Hopanoid biosynthesis associated membrane protein HpnM (ZMO0876), Zymomonas mobilis

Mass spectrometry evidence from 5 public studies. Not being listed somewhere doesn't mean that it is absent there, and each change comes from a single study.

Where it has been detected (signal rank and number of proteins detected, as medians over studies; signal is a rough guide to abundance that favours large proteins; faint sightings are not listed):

  cultured cells  #370 of 1500 (5 studies, 310 to 580)

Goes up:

  cellobiose-adapted growth vs glucose growth [cell pellets of Zymomonas mobilis ZM4 expressing Caulobacter crescentus glycosyl hydrolase GH3]: 2.9x (n=3)
  sucrose-adapted growth vs glucose growth [cell pellets of Zymomonas mobilis ZM4 expressing Caulobacter crescentus glycosyl hydrolase GH3]: 2.5x (n=3)

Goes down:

  sucrose-adapted growth vs glucose growth [extracellular fraction (culture supernatant) of Zymomonas mobilis ZM4 expressing Caulobacter crescentus glycosyl hydrolase GH3]: 1.8x (n=3)
  minimal vs rich medium, anaerobic, stationary phase [Zymomonas mobilis ZM4 cells grown in minimal medium with glucose vs Zymomonas mobilis ZM4 cells grown in rich medium with glucose]: 1.5x (n=3)